== Gallus gallus Importin subunit alpha (KPNA4) ==

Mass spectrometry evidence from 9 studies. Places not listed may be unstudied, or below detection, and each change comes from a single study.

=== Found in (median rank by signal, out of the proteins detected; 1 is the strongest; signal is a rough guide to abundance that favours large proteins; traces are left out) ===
- midbrain | no. 370 of 5800 (1 study)
- DT40 cells | no. 980 of 5100 (2 studies, 440 to 1500)
- breast muscle | no. 520 of 1300 (1 study)
- liver | no. 1400 of 5300 (1 study)
- chondrogenic micromass culture | no. 1800 of 5900 (1 study)
- bursa of Fabricius (Gallus gallus with Reticuloendotheliosis virus) | no. 2100 of 5600 (1 study)
- brain | no. 2300 of 6300 (1 study)

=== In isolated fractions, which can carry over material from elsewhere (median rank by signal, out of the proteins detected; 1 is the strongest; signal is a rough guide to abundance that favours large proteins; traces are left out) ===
- DT40 cells, chromatin | no. 1600 of 5700 (1 study)

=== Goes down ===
- day 6 vs day 1 of chondrogenic culture, in chondrogenic micromass cultures from chicken embryonic limb bud chondroprogenitor cells: 1.6x (n=3)

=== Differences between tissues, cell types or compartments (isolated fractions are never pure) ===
- migrasomes (collagen) vs cell body, in Gallus gallus embryo cells: 1.4x lower (n=3)
- migrasomes (trypsin) vs cell body, in Gallus gallus embryo cells: 1.5x lower (n=2)